## Acp53C14b, ACP53C14B in Drosophila melanogaster

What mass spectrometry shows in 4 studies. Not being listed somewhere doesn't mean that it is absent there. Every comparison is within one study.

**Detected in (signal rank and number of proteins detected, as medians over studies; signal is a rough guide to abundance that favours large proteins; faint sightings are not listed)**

male accessory gland  no. 4 of 1500 (1 study)
female reproductive tract  no. 17 of 1700 (1 study)
whole body  no. 78 of 4300 (2 studies, 71 to 86)
testis  no. 1900 of 5700 (1 study)

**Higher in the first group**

Acetobacter recolonization vs germ-free, in whole Drosophila melanogaster flies: 1.8x (n=3)

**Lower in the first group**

germ-free vs conventionally reared, in whole Drosophila melanogaster flies: 2.8x (n=3)